== TG 17:0_32:1 ==

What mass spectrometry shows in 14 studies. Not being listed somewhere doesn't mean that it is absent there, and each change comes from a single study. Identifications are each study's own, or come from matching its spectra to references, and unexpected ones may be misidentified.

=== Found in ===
• blood plasma (Homo sapiens): 4 studies
• blood serum (Bos taurus): 1 study
• melanoma xenograft tumor (Homo sapiens with Mus musculus): 1 study
• blood serum (Homo sapiens): 1 study
• adipose stem cells (Homo sapiens): 1 study
• umbilical cord blood plasma (Homo sapiens): 1 study
• MCF-7 cells (Homo sapiens): 1 study
• T-47D cells (Homo sapiens): 1 study
• A549 cells (Homo sapiens): 1 study
• bone marrow-derived macrophages (Mus musculus): 1 study
• blood plasma (Mus musculus): 1 study
• liver (Mus musculus): 1 study
• mPDAC1 cells (Mus musculus): 1 study
• pancreatic cancer cells (Mus musculus): 1 study

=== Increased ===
• plasma of mice bearing A375 human melanoma xenografts | long-chain triglyceride ketogenic diet vs control diet | 2.8× (n=11)
• plasma of mice bearing A375 human melanoma xenografts | LCT-MCT ketogenic diet vs control diet | 2.9× (n=10)
• plasma of mice bearing WM3000 human melanoma xenografts | long-chain triglyceride ketogenic diet vs control diet | 2.6× (n=12)
• plasma of mice bearing WM3000 human melanoma xenografts | LCT-MCT ketogenic diet vs control diet | 2.3× (n=12); this study has 2 more such comparisons
• bone marrow-derived macrophages from male C57BL/6J mice | acetylated LDL preload vs untreated | 3× (n=4)
• bone marrow-derived macrophages from male C57BL/6J mice | TLR2 ligand (48 h) vs untreated | 3.3× (n=4)
• bone marrow-derived macrophages from male C57BL/6J mice | TLR3 ligand (48 h) vs untreated | 10× (n=4)
• bone marrow-derived macrophages from male C57BL/6J mice | TLR4 ligand (48 h) vs untreated | 29× (n=4); this study has 7 more such comparisons
• bone marrow-derived macrophages differentiated in culture from C57BL/6J mice | TLR2 ligand (24 h) vs untreated | 2× (n=4)
• bone marrow-derived macrophages differentiated in culture from C57BL/6J mice | TLR7 ligand (24 h) vs untreated | 1.7× (n=4)
• bone marrow-derived macrophages differentiated in culture from C57BL/6J mice | TLR9 ligand (24 h) vs untreated | 2.2× (n=4)
• bone marrow-derived macrophages differentiated in culture from C57BL/6J mice | TLR2 ligand (48 h) vs untreated | 4.9× (n=4); this study has 4 more such comparisons
• bone marrow-derived macrophages from C57BL/6J mice | TLR2 ligand (48 h) vs untreated, wild type | 4.1× (n=4)
• bone marrow-derived macrophages from C57BL/6J mice | TLR3 ligand (48 h) vs untreated, wild type | 3.7× (n=3)
• bone marrow-derived macrophages from C57BL/6J mice | TLR4 ligand (48 h) vs untreated, wild type | 9× (n=4)
• bone marrow-derived macrophages from C57BL/6J mice | TLR2 ligand (48 h) vs untreated | 6.1× (n=4)
• bone marrow-derived macrophages from C57BL/6J mice | TLR3 ligand (48 h) vs untreated | 19× (n=4)
• bone marrow-derived macrophages from C57BL/6J mice | TLR4 ligand (48 h) vs untreated | 23× (n=4)
• bone marrow-derived macrophages from C57BL/6J mice | TLR7 ligand (48 h) vs untreated | 24× (n=4); this study has 2 more such comparisons
• bone marrow-derived macrophages from C57BL/6J mice, wild-type | interferon-beta vs untreated | 1.7× (n=4)
• bone marrow-derived macrophages from C57BL/6J mice, wild-type | interferon-gamma vs untreated | 2.1× (n=4)
• bone marrow-derived macrophages from C57BL/6J mice, wild-type | TLR3 ligand vs untreated | 5.8× (n=4)
• bone marrow-derived macrophages from C57BL/6J mice, wild-type | TLR4 ligand vs untreated | 8.6× (n=4); this study has 4 more such comparisons

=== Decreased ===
• human T-47D breast cancer cells | giredestrant plus palbociclib (7 days) vs DMSO | 1.7× (n=4)